Zea mays XIPI, Xylanase inhibitor protein 1

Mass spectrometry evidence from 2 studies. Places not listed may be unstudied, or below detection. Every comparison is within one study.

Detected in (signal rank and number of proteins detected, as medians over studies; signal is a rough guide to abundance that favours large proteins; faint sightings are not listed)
  root — no. 710 of 5200 (1 study)

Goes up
  callus induced from immature embryo (one month) vs immature embryo, in callus induced in culture from immature zygotic embryos of maize Tuxpeño VS-535 vs immature zygotic embryos of maize Tuxpeño VS-535: quantified only in Callus from immature (n=3)
  callus induced from mature embryo (one month) vs mature embryo, in callus induced in culture from mature zygotic embryos of maize Tuxpeño VS-535 vs mature zygotic embryos of maize Tuxpeño VS-535: quantified only in Callus from mature (n=3)
  drought (40% field capacity) vs ambient moisture (80% field capacity), both with autoclaved inoculum, in roots of greenhouse-grown maize plants inoculated with Andropogon virginicus soil rhizobiota: 2.1x (n=3)